CHCHD2 (CHCH domain-containing protein), Felis catus

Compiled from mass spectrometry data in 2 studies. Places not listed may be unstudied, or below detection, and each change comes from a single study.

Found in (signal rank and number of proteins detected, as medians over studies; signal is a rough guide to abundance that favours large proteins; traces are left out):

- heart [no. 340 of 530 (1 study)]
- renal medulla [no. 1400 of 2400 (1 study)]
- renal cortex [no. 1800 of 2600 (1 study)]